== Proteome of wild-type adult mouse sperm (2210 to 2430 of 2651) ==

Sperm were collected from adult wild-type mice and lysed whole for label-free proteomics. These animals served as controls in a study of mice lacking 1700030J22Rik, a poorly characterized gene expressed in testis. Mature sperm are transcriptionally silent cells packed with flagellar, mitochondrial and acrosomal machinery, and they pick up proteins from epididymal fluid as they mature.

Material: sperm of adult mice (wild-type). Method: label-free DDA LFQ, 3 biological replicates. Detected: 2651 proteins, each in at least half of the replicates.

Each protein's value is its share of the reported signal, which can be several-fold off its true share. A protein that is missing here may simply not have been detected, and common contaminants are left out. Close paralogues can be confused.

2210. Nsun7, Putative methyltransferase NSUN7 — 17 ppm
2211. Dnah17, Dynein axonemal heavy chain 17 — 17 ppm
2212. Nap1l4, Nucleosome assembly protein 1-like 4 — 17 ppm
2213. Srpra, Signal recognition particle receptor subunit alpha — 17 ppm
2214. Alpl, Alkaline phosphatase, tissue-nonspecific isozyme — 17 ppm
2215. Ogfod3, 2-oxoglutarate and iron-dependent oxygenase domain-containing protein 3 — 17 ppm
2216. Mtap, S-methyl-5'-thioadenosine phosphorylase — 17 ppm
2217. Galns, N-acetylgalactosamine-6-sulfatase — 17 ppm
2218. Trip11, Thyroid hormone receptor interactor 11 — 17 ppm
2219. Fuca2, Plasma alpha-L-fucosidase — 17 ppm
2220. Rps26, Small ribosomal subunit protein eS26 — 17 ppm
2221. Anxa7, Annexin A7 — 17 ppm
2222. Sri, Sorcin — 17 ppm
2223. H2ax, Histone H2AX — 17 ppm
2224. Sephs1, Selenide, water dikinase 1 — 17 ppm
2225. Anp32e, Acidic leucine-rich nuclear phosphoprotein 32 family member E — 17 ppm
2226. Mrpl43, Large ribosomal subunit protein mL43 — 17 ppm
2227. Cpsf6, Cleavage and polyadenylation specificity factor subunit 6 — 17 ppm
2228. Izumo3, Izumo sperm-egg fusion protein 3 — 17 ppm
2229. Capza1, F-actin-capping protein subunit alpha-1 — 17 ppm
2230. Nup188, Nucleoporin NUP188 — 16 ppm
2231. Dcaf6, DDB1- and CUL4-associated factor 6 — 16 ppm
2232. Dnai2, Dynein axonemal intermediate chain 2 — 16 ppm
2233. Mrpl40, Large ribosomal subunit protein mL40 — 16 ppm
2234. Arfgap1, ADP-ribosylation factor GTPase-activating protein 1 — 16 ppm
2235. Mia2, Melanoma inhibitory activity protein 2 — 16 ppm
2236. Tex51, Testis expressed 51 — 16 ppm
2237. Tmx4, Thioredoxin-related transmembrane protein 4 — 16 ppm
2238. Nasp, Nuclear autoantigenic sperm protein — 16 ppm
2239. Prpf40a, Pre-mRNA-processing factor 40 homolog A — 16 ppm
2240. Pdk2, [Pyruvate dehydrogenase (acetyl-transferring)] kinase isozyme 2, mitochondrial — 16 ppm
2241. Rars2, Probable arginine--tRNA ligase, mitochondrial — 16 ppm
2242. Smpd5, Sphingomyelin phosphodiesterase 5 — 16 ppm
2243. Abcb7, Iron-sulfur clusters transporter ABCB7, mitochondrial — 16 ppm
2244. Mavs, Mitochondrial antiviral-signaling protein — 16 ppm
2245. Kcmf1, E3 ubiquitin-protein ligase KCMF1 — 16 ppm
2246. Hm13, Signal peptide peptidase — 16 ppm
2247. Eif3j1/Eif3j2, Eukaryotic translation initiation factor 3 subunit J-A — 16 ppm
2248. Bnip1, Vesicle transport protein SEC20 — 16 ppm
2249. Adpgk, ADP-dependent glucokinase — 16 ppm
2250. Tyw5, tRNA wybutosine-synthesizing protein 5 — 16 ppm
2251. Mgst1, Microsomal glutathione S-transferase 1 — 16 ppm
2252. Faah, Fatty-acid amide hydrolase 1 — 16 ppm
2253. Ttn, Titin — 16 ppm
2254. Napsa, Napsin-A — 16 ppm
2255. Aprt, Adenine phosphoribosyltransferase — 16 ppm
2256. Nudt21, Cleavage and polyadenylation specificity factor subunit 5 — 16 ppm
2257. Agps, Alkyldihydroxyacetonephosphate synthase, peroxisomal — 16 ppm
2258. Cuta, Protein CutA — 16 ppm
2259. Uso1, General vesicular transport factor p115 — 16 ppm
2260. Sfxn2, Sideroflexin-2 — 16 ppm
2261. Ndufaf3, NADH dehydrogenase [ubiquinone] 1 alpha subcomplex assembly factor 3 — 16 ppm
2262. Nop58, Nucleolar protein 58 — 15 ppm
2263. Q8VE95, UPF0598 protein C8orf82 homolog — 15 ppm
2264. Elavl1, ELAV-like protein 1 — 15 ppm
2265. Chmp4b, Charged multivesicular body protein 4b — 15 ppm
2266. Tm9sf1, Transmembrane 9 superfamily member 1 — 15 ppm
2267. Plpp6, Polyisoprenoid diphosphate/phosphate phosphohydrolase PLPP6 — 15 ppm
2268. Abcb8, Mitochondrial potassium channel ATP-binding subunit — 15 ppm
2269. Trim14, Tripartite motif-containing protein 14 — 15 ppm
2270. Eif4a3, Eukaryotic initiation factor 4A-III — 15 ppm
2271. Tmco1, Calcium load-activated calcium channel — 15 ppm
2272. Glt8d1, Glycosyltransferase 8 domain-containing protein 1 — 15 ppm
2273. Ddrgk1, DDRGK domain-containing protein 1 — 15 ppm
2274. Clptm1, Putative lipid scramblase CLPTM1 — 15 ppm
2275. Anp32b, Acidic leucine-rich nuclear phosphoprotein 32 family member B — 15 ppm
2276. Snrnp40, U5 small nuclear ribonucleoprotein 40 kDa protein — 15 ppm
2277. Lsm3, U6 snRNA-associated Sm-like protein LSm3 — 15 ppm
2278. Lamtor1, Ragulator complex protein LAMTOR1 — 15 ppm
2279. Adck5, Uncharacterized aarF domain-containing protein kinase 5 — 15 ppm
2280. Tsnax, Translin-associated protein X — 15 ppm
2281. Espn, Espin — 15 ppm
2282. Fmo3, Flavin-containing monooxygenase 3 — 15 ppm
2283. Itpr1, Inositol 1,4,5-trisphosphate-gated calcium channel ITPR1 — 15 ppm
2284. Cnnm4, Metal transporter CNNM4 — 15 ppm
2285. Syvn1, E3 ubiquitin-protein ligase synoviolin — 15 ppm
2286. Uqcc1, Ubiquinol-cytochrome c reductase complex assembly factor 1 — 15 ppm
2287. Cul5, Cullin-5 — 15 ppm
2288. Kyat3, Kynurenine--oxoglutarate transaminase 3 — 15 ppm
2289. Tacstd2, Tumor-associated calcium signal transducer 2 — 15 ppm
2290. Sptlc1, Serine palmitoyltransferase 1 — 15 ppm
2291. Cpne3, Copine-3 — 15 ppm
2292. Ttc38, Tetratricopeptide repeat protein 38 — 15 ppm
2293. Slc5a9, Sodium/glucose cotransporter 4 — 15 ppm
2294. Pfn3, Profilin-3 — 15 ppm
2295. Adgre5, Adhesion G protein-coupled receptor E5 — 15 ppm
2296. Abce1, ATP-binding cassette sub-family E member 1 — 14 ppm
2297. Tor1aip2, Torsin-1A-interacting protein 2 — 14 ppm
2298. Gba1, Lysosomal acid glucosylceramidase — 14 ppm
2299. Tmc5, Transmembrane channel-like protein 5 — 14 ppm
2300. Dpep1, Dipeptidase 1 — 14 ppm
2301. Atp1b1, Sodium/potassium-transporting ATPase subunit beta-1 — 14 ppm
2302. Gpld1, Phosphatidylinositol-glycan-specific phospholipase D — 14 ppm
2303. Pnmt, Phenylethanolamine N-methyltransferase — 14 ppm
2304. Lamtor3, Ragulator complex protein LAMTOR3 — 14 ppm
2305. Rbmx, RNA-binding motif protein, X chromosome — 14 ppm
2306. Tha1, L-threonine aldolase — 14 ppm
2307. Rap1a, Ras-related protein Rap-1A — 14 ppm
2308. Acy1, Aminoacylase-1 — 14 ppm
2309. Dpysl3, Dihydropyrimidinase-related protein 3 — 14 ppm
2310. Rspry1, RING finger and SPRY domain-containing protein 1 — 14 ppm
2311. Cd2ap, CD2-associated protein — 14 ppm
2312. Snx6, Sorting nexin-6 — 14 ppm
2313. Slmap, Sarcolemmal membrane-associated protein — 14 ppm
2314. Appl1, DCC-interacting protein 13-alpha — 14 ppm
2315. Ahcyl1/Ahcyl2, S-adenosylhomocysteine hydrolase-like protein 1 — 14 ppm
2316. Arpc5l, Actin-related protein 2/3 complex subunit 5-like protein — 14 ppm
2317. Oxa1l, Mitochondrial inner membrane protein OXA1L — 14 ppm
2318. Ero1b, ERO1-like protein beta — 14 ppm
2319. Lxn, Latexin — 14 ppm
2320. Susd2, Sushi domain-containing protein 2 — 14 ppm
2321. Srrt, Serrate RNA effector molecule homolog — 14 ppm
2322. Pdcl2, Phosducin-like protein 2 — 14 ppm
2323. Sh3glb1, Endophilin-B1 — 14 ppm
2324. Slc1a1, Excitatory amino acid transporter 3 — 14 ppm
2325. Pak2/Pak3, Serine/threonine-protein kinase PAK 2 — 14 ppm
2326. Ruvbl1, RuvB-like 1 — 14 ppm
2327. Chp1, Calcineurin B homologous protein 1 — 14 ppm
2328. Acsf3, Malonate--CoA ligase ACSF3, mitochondrial — 14 ppm
2329. Copz1, Coatomer subunit zeta-1 — 14 ppm
2330. Atp8a2, Phospholipid-transporting ATPase IB — 14 ppm
2331. Hnrnpul2, Heterogeneous nuclear ribonucleoprotein U-like protein 2 — 13 ppm
2332. Cers6, Ceramide synthase 6 — 13 ppm
2333. Cmas, N-acylneuraminate cytidylyltransferase — 13 ppm
2334. Mgat2, Alpha-1,6-mannosyl-glycoprotein 2-beta-N-acetylglucosaminyltransferase — 13 ppm
2335. Pcbd2, Pterin-4-alpha-carbinolamine dehydratase 2 — 13 ppm
2336. Fmr1, Fragile X messenger ribonucleoprotein 1 — 13 ppm
2337. Atp6v1f, V-type proton ATPase subunit F — 13 ppm
2338. Cul1, Cullin-1 — 13 ppm
2339. Puf60, Poly(U)-binding-splicing factor PUF60 — 13 ppm
2340. Raly, RNA-binding protein Raly — 13 ppm
2341. Ptgr3, Prostaglandin reductase-3 — 13 ppm
2342. Pdlim3, PDZ and LIM domain protein 3 — 13 ppm
2343. Kiaa0319l, Dyslexia-associated protein KIAA0319-like protein — 13 ppm
2344. Mrpl28, Large ribosomal subunit protein bL28m — 13 ppm
2345. Clptm1l, Lipid scramblase CLPTM1L — 13 ppm
2346. Lars1, Leucine--tRNA ligase, cytoplasmic — 13 ppm
2347. Arpc1a, Actin-related protein 2/3 complex subunit 1A — 13 ppm
2348. Abcb10, ATP-binding cassette sub-family B member 10, mitochondrial — 13 ppm
2349. Emd, Emerin — 13 ppm
2350. Gmfb, Glia maturation factor beta — 13 ppm
2351. Snca, Alpha-synuclein — 13 ppm
2352. Enoph1, Enolase-phosphatase E1 — 13 ppm
2353. Septin2, Septin-2 — 13 ppm
2354. Bcl2l13, Bcl-2-like protein 13 — 13 ppm
2355. Pdlim5, PDZ and LIM domain protein 5 — 13 ppm
2356. F13a1, Coagulation factor XIII A chain — 13 ppm
2357. Pi4k2b, Phosphatidylinositol 4-kinase type 2-beta — 13 ppm
2358. Bcam, Basal cell adhesion molecule — 13 ppm
2359. BC089491 — 13 ppm
2360. Slc35b2, Adenosine 3'-phospho 5'-phosphosulfate transporter 1 — 13 ppm
2361. Gbf1, Golgi-specific brefeldin A-resistance guanine nucleotide exchange factor 1 — 13 ppm
2362. Agk, Acylglycerol kinase, mitochondrial — 13 ppm
2363. Cfh, Complement factor H — 13 ppm
2364. Pbp2, Phosphatidylethanolamine-binding protein 2 — 13 ppm
2365. Actr1b, Beta-centractin — 13 ppm
2366. Tap2, Antigen peptide transporter 2 — 13 ppm
2367. Lrrc23, Leucine-rich repeat-containing protein 23 — 13 ppm
2368. Lamtor2, Ragulator complex protein LAMTOR2 — 13 ppm
2369. Fdft1, Squalene synthase — 13 ppm
2370. Cdv3, Protein CDV3 — 13 ppm
2371. Slc29a3, Equilibrative nucleoside transporter 3 — 12 ppm
2372. Anpep, Aminopeptidase N — 12 ppm
2373. Opa3, Optic atrophy 3 protein homolog — 12 ppm
2374. Sf3a2, Splicing factor 3A subunit 2 — 12 ppm
2375. Pygl, Glycogen phosphorylase, liver form — 12 ppm
2376. Add3, Gamma-adducin — 12 ppm
2377. Dnm1l, Dynamin-1-like protein — 12 ppm
2378. Pabpn1, Polyadenylate-binding protein 2 — 12 ppm
2379. Ca3, Carbonic anhydrase 3 — 12 ppm
2380. Mrpl15, Large ribosomal subunit protein uL15m — 12 ppm
2381. Rtn4, Reticulon-4 — 12 ppm
2382. Ykt6, Synaptobrevin homolog YKT6 — 12 ppm
2383. Cd82, CD82 antigen — 12 ppm
2384. Eml2, Echinoderm microtubule-associated protein-like 2 — 12 ppm
2385. Macroh2a1, Core histone macro-H2A.1 — 12 ppm
2386. Hnrnpul1, Heterogeneous nuclear ribonucleoprotein U-like protein 1 — 12 ppm
2387. Arhgef6, Rho guanine nucleotide exchange factor 6 — 12 ppm
2388. Gusb, Beta-glucuronidase — 12 ppm
2389. Srrm1, Serine/arginine repetitive matrix protein 1 — 12 ppm
2390. Mrpl39, Large ribosomal subunit protein mL39 — 12 ppm
2391. Arl2, ADP-ribosylation factor-like protein 2 — 12 ppm
2392. Prss48, Serine protease 48 — 12 ppm
2393. Fkbp8, Peptidyl-prolyl cis-trans isomerase FKBP8 — 12 ppm
2394. Ctsl, Procathepsin L — 12 ppm
2395. Mrps23, Small ribosomal subunit protein mS23 — 12 ppm
2396. Otub2, Ubiquitin thioesterase OTUB2 — 12 ppm
2397. Cd63, CD63 antigen — 12 ppm
2398. Ctsz, Cathepsin Z — 12 ppm
2399. Cmc4, Cx9C motif-containing protein 4 — 12 ppm
2400. Bet1, BET1 homolog — 12 ppm
2401. Hdlbp, Vigilin — 12 ppm
2402. Rhot1, Mitochondrial Rho GTPase 1 — 12 ppm
2403. Tmem120a, Transmembrane protein 120A — 12 ppm
2404. Mtdh, Protein LYRIC — 12 ppm
2405. Tgoln1/Tgoln2, Trans-Golgi network integral membrane protein 1 — 12 ppm
2406. Rmdn2, Regulator of microtubule dynamics protein 2 — 11 ppm
2407. Ccdc6, Coiled-coil domain-containing protein 6 — 11 ppm
2408. Adcy10, Adenylate cyclase type 10 — 11 ppm
2409. Ubac2, Ubiquitin-associated domain-containing protein 2 — 11 ppm
2410. Babam2, BRISC and BRCA1-A complex member 2 — 11 ppm
2411. Kpna6/Kpna1, Importin subunit alpha-7 — 11 ppm
2412. Odad4, Outer dynein arm-docking complex subunit 4 — 11 ppm
2413. Lima1, LIM domain and actin-binding protein 1 — 11 ppm
2414. Iah1, Isoamyl acetate-hydrolyzing esterase 1 homolog — 11 ppm
2415. Emc7, Endoplasmic reticulum membrane protein complex subunit 7 — 11 ppm
2416. Dhtkd1, 2-oxoadipate dehydrogenase complex component E1 — 11 ppm
2417. Glyr1, Cytokine-like nuclear factor N-PAC — 11 ppm
2418. Npl, N-acetylneuraminate lyase — 11 ppm
2419. Fhit, Bis(5'-adenosyl)-triphosphatase — 11 ppm
2420. Clxn, Calaxin — 11 ppm
2421. Itm2c, Integral membrane protein 2C — 11 ppm
2422. Gpr82, Probable G-protein coupled receptor 82 — 11 ppm
2423. Rangap1, Ran GTPase-activating protein 1 — 11 ppm
2424. Atp6v0a4, V-type proton ATPase 116 kDa subunit a 4 — 11 ppm
2425. Cdc5l, Cell division cycle 5-like protein — 11 ppm
2426. Smarcc2/Smarcc1, SWI/SNF complex subunit SMARCC2 — 11 ppm
2427. Mrpl22, Large ribosomal subunit protein uL22m — 11 ppm
2428. Scin, Scinderin — 11 ppm
2429. Gm5134, Predicted gene 5134 — 11 ppm
2430. Mpv17, Mitochondrial inner membrane protein Mpv17 — 11 ppm